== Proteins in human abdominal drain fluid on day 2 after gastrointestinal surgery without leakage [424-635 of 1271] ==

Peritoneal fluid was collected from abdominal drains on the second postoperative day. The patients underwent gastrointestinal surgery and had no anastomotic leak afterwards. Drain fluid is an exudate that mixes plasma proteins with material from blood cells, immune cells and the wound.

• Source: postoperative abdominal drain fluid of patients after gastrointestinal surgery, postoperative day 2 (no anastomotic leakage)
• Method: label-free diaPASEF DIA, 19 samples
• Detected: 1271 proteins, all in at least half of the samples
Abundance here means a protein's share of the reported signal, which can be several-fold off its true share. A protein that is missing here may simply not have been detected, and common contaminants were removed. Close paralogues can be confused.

424. IDH1 – Isocitrate dehydrogenase [NADP] cytoplasmic [O75874]; 120 ppm
425. HK3 – Hexokinase-3 [P52790]; 120 ppm
426. LGALS3 – Galectin-3 [P17931]; 120 ppm
427. RAC1 – Ras-related C3 botulinum toxin substrate 1 [P63000]; 120 ppm
428. GGH – Gamma-glutamyl hydrolase [Q92820]; 110 ppm
429. ESD – S-formylglutathione hydrolase [P10768]; 110 ppm
430. ANXA5 – Annexin A5 [P08758]; 110 ppm
431. UGP2 – UTP--glucose-1-phosphate uridylyltransferase [Q16851]; 110 ppm
432. TUBB4B – Tubulin beta-4B chain [P68371]; 110 ppm
433. ARG1 – Arginase-1 [P05089]; 110 ppm
434. FCGR3B/FCGR3A – Low affinity immunoglobulin gamma Fc region receptor III-B [O75015]; 110 ppm
435. VAT1 – Synaptic vesicle membrane protein VAT-1 homolog [Q99536]; 110 ppm
436. UBE2V1/UBE2V2 – Ubiquitin-conjugating enzyme E2 variant 1 [Q13404]; 110 ppm, seen in 16 of 19
437. CETP – Cholesteryl ester transfer protein [P11597]; 110 ppm
438. CYRIB – CYFIP-related Rac1 interactor B [Q9NUQ9]; 110 ppm
439. F13A1 – Coagulation factor XIII A chain [P00488]; 110 ppm
440. P4HB – Protein disulfide-isomerase [P07237]; 110 ppm
441. ITLN1 – Intelectin-1 [Q8WWA0]; 110 ppm
442. IGKV1-8 – Immunoglobulin kappa variable 1-8 [A0A0C4DH67]; 110 ppm
443. SERPINB10 – Serpin B10 [P48595]; 110 ppm
444. ALDH1A1 – Aldehyde dehydrogenase 1A1 [P00352]; 110 ppm
445. IGKV2-40/IGKV2D-40 – Immunoglobulin kappa variable 2-40 [A0A087WW87]; 100 ppm, seen in 18 of 19
446. CSTB – Cystatin-B [P04080]; 100 ppm
447. ABI3BP – Target of Nesh-SH3 [Q7Z7G0]; 100 ppm
448. PGM2 – Phosphopentomutase [Q96G03]; 100 ppm
449. YWHAH – 14-3-3 protein eta [Q04917]; 100 ppm
450. PSMA6 – Proteasome subunit alpha type-6 [P60900]; 100 ppm
451. IGHV1-45 – Immunoglobulin heavy variable 1-45 [A0A0A0MS14]; 100 ppm, seen in 16 of 19
452. ARF5 – ADP-ribosylation factor 5 [P84085]; 100 ppm
453. MMP2 – 72 kDa type IV collagenase [P08253]; 99 ppm
454. ST13 – Hsc70-interacting protein [P50502]; 99 ppm
455. PDIA3 – Protein disulfide-isomerase A3 [P30101]; 99 ppm
456. EIF5A – Eukaryotic translation initiation factor 5A-1 [P63241]; 98 ppm
457. ITGAM – Integrin alpha-M [P11215]; 98 ppm
458. IGF2 – Insulin-like growth factor 2 [P01344]; 98 ppm
459. CRISP3 – Cysteine-rich secretory protein 3 [P54108]; 97 ppm
460. PROCR – Endothelial protein C receptor [Q9UNN8]; 97 ppm
461. OAF – Out at first protein homolog [Q86UD1]; 97 ppm
462. STIP1 – Stress-induced-phosphoprotein 1 [P31948]; 97 ppm
463. FSTL1 – Follistatin-related protein 1 [Q12841]; 96 ppm
464. TUBA4A – Tubulin alpha-4A chain [P68366]; 96 ppm
465. IGFBP4 – Insulin-like growth factor-binding protein 4 [P22692]; 96 ppm
466. CTSC – Dipeptidyl peptidase 1 [P53634]; 94 ppm
467. LYPLA1 – Acyl-protein thioesterase 1 [O75608]; 93 ppm, seen in 14 of 19
468. FABP4 – Fatty acid-binding protein, adipocyte [P15090]; 93 ppm, seen in 18 of 19
469. TLN1 – Talin-1 [Q9Y490]; 93 ppm
470. APEH – Acylamino-acid-releasing enzyme [P13798]; 92 ppm, seen in 18 of 19
471. UBE2N – Ubiquitin-conjugating enzyme E2 N [P61088]; 92 ppm
472. PLXDC2 – Plexin domain-containing protein 2 [Q6UX71]; 92 ppm
473. CAPZA1 – F-actin-capping protein subunit alpha-1 [P52907]; 91 ppm
474. PSMB1 – Proteasome subunit beta type-1 [P20618]; 90 ppm
475. PGAM1 – Phosphoglycerate mutase 1 [P18669]; 90 ppm
476. BLVRA – Biliverdin reductase A [P53004]; 90 ppm
477. IGFBP7 – Insulin-like growth factor-binding protein 7 [Q16270]; 90 ppm
478. PTX3 – Pentraxin-related protein PTX3 [P26022]; 89 ppm
479. TYMP – Thymidine phosphorylase [P19971]; 89 ppm
480. PSMB2 – Proteasome subunit beta type-2 [P49721]; 89 ppm
481. ARHGAP1 – Rho GTPase-activating protein 1 [Q07960]; 89 ppm
482. ANXA6 – Annexin A6 [P08133]; 89 ppm
483. PROZ – Vitamin K-dependent protein Z [P22891]; 89 ppm
484. EPB41 – Protein 4.1 [P11171]; 88 ppm
485. ACLY – ATP-citrate synthase [P53396]; 88 ppm
486. MYO15B – Unconventional myosin-XVB [Q96JP2]; 88 ppm
487. FCN2 – Ficolin-2 [Q15485]; 88 ppm, seen in 18 of 19
488. LASP1 – LIM and SH3 domain protein 1 [Q14847]; 88 ppm
489. GPX1 – Glutathione peroxidase 1 [P07203]; 88 ppm, seen in 17 of 19
490. FKBP1A – Peptidyl-prolyl cis-trans isomerase FKBP1A [P62942]; 88 ppm, seen in 18 of 19
491. LMNA – Prelamin-A/C [P02545]; 88 ppm
492. FCGR3A – Low affinity immunoglobulin gamma Fc region receptor III-A [P08637]; 87 ppm
493. PCMT1 – Protein-L-isoaspartate(D-aspartate) O-methyltransferase [P22061]; 87 ppm
494. IQGAP1 – Ras GTPase-activating-like protein IQGAP1 [P46940]; 86 ppm
495. SOD2 – Superoxide dismutase [Mn], mitochondrial [P04179]; 86 ppm
496. GSS – Glutathione synthetase [P48637]; 86 ppm, seen in 18 of 19
497. BASP1 – Brain acid soluble protein 1 [P80723]; 86 ppm
498. MAN1A1 – Mannosyl-oligosaccharide 1,2-alpha-mannosidase IA [P33908]; 86 ppm
499. NAGK – N-acetyl-D-glucosamine kinase [Q9UJ70]; 86 ppm
500. COL18A1 – Collagen alpha-1(XVIII) chain [P39060]; 85 ppm
501. FAH – Fumarylacetoacetase [P16930]; 85 ppm
502. NCF2 – Neutrophil cytosol factor 2 [P19878]; 85 ppm
503. ADSS2 – Adenylosuccinate synthetase isozyme 2 [P30520]; 85 ppm, seen in 18 of 19
504. PRG2 – Bone marrow proteoglycan [P13727]; 85 ppm
505. GLO1 – Lactoylglutathione lyase [Q04760]; 85 ppm
506. CTSZ – Cathepsin Z [Q9UBR2]; 85 ppm
507. PADI4 – Protein-arginine deiminase type-4 [Q9UM07]; 84 ppm
508. RAB11B – Ras-related protein Rab-11B [Q15907]; 84 ppm
509. MASP1 – Mannan-binding lectin serine protease 1 [P48740]; 84 ppm
510. CD93 – Complement component C1q receptor [Q9NPY3]; 83 ppm, seen in 18 of 19
511. HMGB3 – High mobility group protein B3 [O15347]; 82 ppm, seen in 14 of 19
512. TUBB – Tubulin beta chain [P07437]; 82 ppm
513. LAMP2 – Lysosome-associated membrane glycoprotein 2 [P13473]; 81 ppm
514. GLIPR2 – Golgi-associated plant pathogenesis-related protein 1 [Q9H4G4]; 81 ppm
515. GOT1 – Aspartate aminotransferase, cytoplasmic [P17174]; 81 ppm
516. IL1RAP – Interleukin-1 receptor accessory protein [Q9NPH3]; 80 ppm
517. PSMA3 – Proteasome subunit alpha type-3 [P25788]; 80 ppm
518. TFRC – Transferrin receptor protein 1 [P02786]; 80 ppm
519. ENPP2 – Autotaxin [Q13822]; 80 ppm
520. RNH1 – Ribonuclease inhibitor [P13489]; 79 ppm
521. IGKV1-27 – Immunoglobulin kappa variable 1-27 [A0A075B6S5]; 79 ppm
522. OLFM4 – Olfactomedin-4 [Q6UX06]; 79 ppm, seen in 18 of 19
523. VPS35 – Vacuolar protein sorting-associated protein 35 [Q96QK1]; 78 ppm
524. NCL – Nucleolin [P19338]; 78 ppm, seen in 18 of 19
525. ADD2 – Beta-adducin [P35612]; 77 ppm, seen in 16 of 19
526. PLIN4 – Perilipin-4 [Q96Q06]; 77 ppm, seen in 17 of 19
527. MINPP1 – Multiple inositol polyphosphate phosphatase 1 [Q9UNW1]; 77 ppm
528. VASN – Vasorin [Q6EMK4]; 77 ppm
529. IGKV1D-16 – Immunoglobulin kappa variable 1D-16 [P01601]; 77 ppm, seen in 12 of 19
530. PEPD – Xaa-Pro dipeptidase [P12955]; 76 ppm
531. SUMO2 – Small ubiquitin-related modifier 2 [P61956]; 76 ppm
532. TGM2 – Protein-glutamine gamma-glutamyltransferase 2 [P21980]; 76 ppm, seen in 15 of 19
533. HAGH – Hydroxyacylglutathione hydrolase, mitochondrial [Q16775]; 76 ppm
534. CDC42 – Cell division control protein 42 homolog [P60953]; 76 ppm
535. PGM1 – Phosphoglucomutase-1 [P36871]; 76 ppm
536. H1-10 – Histone H1.10 [Q92522]; 76 ppm
537. CCT4 – T-complex protein 1 subunit delta [P50991]; 75 ppm
538. IGKV1D-8 – Immunoglobulin kappa variable 1D-8 [A0A087WSZ0]; 74 ppm
539. PYCARD – Apoptosis-associated speck-like protein containing a CARD [Q9ULZ3]; 74 ppm
540. SPON1 – Spondin-1 [Q9HCB6]; 74 ppm
541. IGLV6-57 – Immunoglobulin lambda variable 6-57 [P01721]; 74 ppm
542. EHD1 – EH domain-containing protein 1 [Q9H4M9]; 74 ppm
543. HDGF – Hepatoma-derived growth factor [P51858]; 74 ppm, seen in 16 of 19
544. HNRNPU – Heterogeneous nuclear ribonucleoprotein U [Q00839]; 74 ppm
545. PTPA – Serine/threonine-protein phosphatase 2A activator [Q15257]; 73 ppm
546. PA2G4 – Proliferation-associated protein 2G4 [Q9UQ80]; 73 ppm, seen in 18 of 19
547. CTBS – Di-N-acetylchitobiase [Q01459]; 72 ppm, seen in 18 of 19
548. CAND1 – Cullin-associated NEDD8-dissociated protein 1 [Q86VP6]; 72 ppm
549. ADH1B – All-trans-retinol dehydrogenase [NAD(+)] ADH1B [P00325]; 72 ppm, seen in 18 of 19
550. GLOD4 – Glyoxalase domain-containing protein 4 [Q9HC38]; 72 ppm
551. S100P – Protein S100-P [P25815]; 72 ppm, seen in 15 of 19
552. AIF1 – Allograft inflammatory factor 1 [P55008]; 71 ppm
553. IGHV3-73 – Immunoglobulin heavy variable 3-73 [A0A0B4J1V6]; 71 ppm
554. PCYOX1 – Prenylcysteine oxidase 1 [Q9UHG3]; 71 ppm
555. ADSL – Adenylosuccinate lyase [P30566]; 71 ppm, seen in 17 of 19
556. SPARCL1 – SPARC-like protein 1 [Q14515]; 71 ppm
557. TPM1 – Tropomyosin alpha-1 chain [P09493]; 70 ppm, seen in 17 of 19
558. MCAM – Cell surface glycoprotein MUC18 [P43121]; 70 ppm
559. TPM3 – Tropomyosin alpha-3 chain [P06753]; 70 ppm
560. CCT3 – T-complex protein 1 subunit gamma [P49368]; 70 ppm
561. NPC2 – NPC intracellular cholesterol transporter 2 [P61916]; 69 ppm
562. NRP1 – Neuropilin-1 [O14786]; 69 ppm
563. HBQ1 – Hemoglobin subunit theta-1 [P09105]; 69 ppm, seen in 16 of 19
564. EMILIN2 – EMILIN-2 [Q9BXX0]; 69 ppm, seen in 16 of 19
565. GCLC – Glutamate--cysteine ligase catalytic subunit [P48506]; 68 ppm
566. PSMB6 – Proteasome subunit beta type-6 [P28072]; 68 ppm, seen in 18 of 19
567. SH3BGRL – Adapter SH3BGRL [O75368]; 68 ppm, seen in 17 of 19
568. PSME2 – Proteasome activator complex subunit 2 [Q9UL46]; 68 ppm
569. S100A11 – Protein S100-A11 [P31949]; 68 ppm
570. PDCD6IP – Programmed cell death 6-interacting protein [Q8WUM4]; 68 ppm
571. CDC37 – Hsp90 co-chaperone Cdc37 [Q16543]; 68 ppm, seen in 15 of 19
572. PPP2R1A – Serine/threonine-protein phosphatase 2A 65 kDa regulatory subunit A alpha isoform [P30153]; 67 ppm, seen in 17 of 19
573. TXNL1 – Thioredoxin-like protein 1 [O43396]; 67 ppm, seen in 18 of 19
574. NPEPPS – Puromycin-sensitive aminopeptidase [P55786]; 67 ppm
575. HPRT1 – Hypoxanthine-guanine phosphoribosyltransferase [P00492]; 67 ppm
576. SERPINE1 – Plasminogen activator inhibitor 1 [P05121]; 66 ppm
577. CNN2 – Calponin-2 [Q99439]; 66 ppm
578. ALOX5AP – Arachidonate 5-lipoxygenase-activating protein [P20292]; 66 ppm, seen in 10 of 19
579. POSTN – Periostin [Q15063]; 66 ppm
580. PPP1CA/PPP1CB – Serine/threonine-protein phosphatase PP1-alpha catalytic subunit [P62136]; 66 ppm, seen in 16 of 19
581. GFUS – GDP-L-fucose synthase [Q13630]; 66 ppm, seen in 17 of 19
582. H2AZ1/H2AZ2 – Histone H2A.Z [P0C0S5]; 66 ppm, seen in 18 of 19
583. TBCA – Tubulin-specific chaperone A [O75347]; 66 ppm, seen in 17 of 19
584. HNRNPL – Heterogeneous nuclear ribonucleoprotein L [P14866]; 66 ppm, seen in 16 of 19
585. TPD52L2 – Tumor protein D54 [O43399]; 66 ppm, seen in 15 of 19
586. GMFG – Glia maturation factor gamma [O60234]; 65 ppm
587. AK2 – Adenylate kinase 2, mitochondrial [P54819]; 65 ppm, seen in 18 of 19
588. F5 – Coagulation factor V [P12259]; 65 ppm
589. HNRNPA1 – Heterogeneous nuclear ribonucleoprotein A1 [P09651]; 65 ppm
590. APEX1 – DNA repair nuclease/redox regulator APEX1 [P27695]; 65 ppm
591. DPYSL2 – Dihydropyrimidinase-related protein 2 [Q16555]; 65 ppm
592. HNRNPC – Heterogeneous nuclear ribonucleoproteins C1/C2 [P07910]; 65 ppm
593. IGKV2D-29 – Immunoglobulin kappa variable 2D-29 [A0A075B6S2]; 65 ppm, seen in 15 of 19
594. PRKCSH – Glucosidase 2 subunit beta [P14314]; 64 ppm, seen in 18 of 19
595. ALDH9A1 – 4-trimethylaminobutyraldehyde dehydrogenase [P49189]; 64 ppm
596. BST1 – ADP-ribosyl cyclase/cyclic ADP-ribose hydrolase 2 [Q10588]; 64 ppm
597. RNPEP – Aminopeptidase B [Q9H4A4]; 64 ppm, seen in 18 of 19
598. RACK1 – Small ribosomal subunit protein RACK1 [P63244]; 64 ppm, seen in 18 of 19
599. PGLS – 6-phosphogluconolactonase [O95336]; 63 ppm
600. CPNE3 – Copine-3 [O75131]; 63 ppm, seen in 16 of 19
601. FABP5 – Fatty acid-binding protein 5 [Q01469]; 63 ppm
602. LILRA3 – Leukocyte immunoglobulin-like receptor subfamily A member 3 [Q8N6C8]; 63 ppm
603. ACTN2 – Alpha-actinin-2 [P35609]; 62 ppm, seen in 13 of 19
604. LGALS1 – Galectin-1 [P09382]; 62 ppm
605. BLMH – Bleomycin hydrolase [Q13867]; 62 ppm, seen in 18 of 19
606. SPTBN1 – Spectrin beta chain, non-erythrocytic 1 [Q01082]; 62 ppm
607. KPNB1 – Importin subunit beta-1 [Q14974]; 62 ppm
608. YWHAE – 14-3-3 protein epsilon [P62258]; 62 ppm
609. ANG – Angiogenin [P03950]; 61 ppm
610. CHL1 – Neural cell adhesion molecule L1-like protein [O00533]; 61 ppm, seen in 18 of 19
611. AP1G1 – AP-1 complex subunit gamma-1 [O43747]; 61 ppm, seen in 16 of 19
612. SRI – Sorcin [P30626]; 61 ppm, seen in 17 of 19
613. APRT – Adenine phosphoribosyltransferase [P07741]; 61 ppm, seen in 17 of 19
614. ZYX – Zyxin [Q15942]; 61 ppm
615. CCT5 – T-complex protein 1 subunit epsilon [P48643]; 61 ppm, seen in 18 of 19
616. RAB8B – Ras-related protein Rab-8B [Q92930]; 60 ppm, seen in 16 of 19
617. CTSL – Procathepsin L [P07711]; 60 ppm
618. IGF2R – Cation-independent mannose-6-phosphate receptor [P11717]; 60 ppm, seen in 14 of 19
619. CCL18 – C-C motif chemokine 18 [P55774]; 60 ppm
620. SAMHD1 – Deoxynucleoside triphosphate triphosphohydrolase SAMHD1 [Q9Y3Z3]; 60 ppm, seen in 18 of 19
621. PAFAH1B2 – Platelet-activating factor acetylhydrolase IB subunit alpha2 [P68402]; 60 ppm, seen in 18 of 19
622. ATP6V1A – V-type proton ATPase catalytic subunit A [P38606]; 60 ppm
623. VASP – Vasodilator-stimulated phosphoprotein [P50552]; 60 ppm
624. GLRX – Glutaredoxin-1 [P35754]; 60 ppm
625. IGHV4-4 – Immunoglobulin heavy variable 4-4 [A0A075B6R2]; 60 ppm, seen in 12 of 19
626. PLIN3 – Perilipin-3 [O60664]; 60 ppm
627. LCAT – Phosphatidylcholine-sterol acyltransferase [P04180]; 60 ppm
628. XRCC5 – X-ray repair cross-complementing protein 5 [P13010]; 60 ppm
629. STXBP2 – Syntaxin-binding protein 2 [Q15833]; 60 ppm
630. SERPINB2 – Plasminogen activator inhibitor 2 [P05120]; 59 ppm
631. CHIT1 – Chitotriosidase-1 [Q13231]; 59 ppm, seen in 17 of 19
632. HNRNPK – Heterogeneous nuclear ribonucleoprotein K [P61978]; 59 ppm
633. SVEP1 – Sushi, von Willebrand factor type A, EGF and pentraxin domain-containing protein 1 [Q4LDE5]; 59 ppm
634. CCT7 – T-complex protein 1 subunit eta [Q99832]; 59 ppm
635. ASAH1 – Acid ceramidase [Q13510]; 59 ppm, seen in 15 of 19